**MCM5 (DNA replication licensing factor MCM5) in Sus scrofa [A0A5G2QHF3]**

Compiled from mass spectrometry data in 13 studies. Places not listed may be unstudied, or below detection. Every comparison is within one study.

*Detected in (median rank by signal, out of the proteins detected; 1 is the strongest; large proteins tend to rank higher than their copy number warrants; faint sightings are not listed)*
* IPEC-J2 cells: rank 300 of 2000 (1 study)
* granulosa cells: rank 430 of 3700 (2 studies, 400 to 450)
* IPEC-J2 cells (Sus scrofa with Salmonella enterica): rank 340 of 2100 (1 study)
* pancreas: rank 630 of 6000 (1 study)
* anterior pituitary cells: rank 1000 of 6400 (1 study)
* oocytes: rank 730 of 1700 (1 study)
* liver: rank 1500 of 5600 (1 study)
* cecum: rank 1200 of 3500 (1 study)
* ileum: rank 1200 of 3300 (1 study)
* pancreatic ductal organoids: rank 2100 of 8300 (1 study)
* airway leukocytes: rank 1200 of 2400 (1 study)
* proximal colon: rank 1500 of 3500 (1 study)
* distal colon: rank 1600 of 3200 (1 study)
* peripheral blood mononuclear cells: rank 1900 of 2800 (1 study)
* duodenum: rank 2300 of 3500 (1 study)
* lung: rank 3400 of 6100 (1 study)
* pituitary gland: rank 4000 of 6400 (1 study)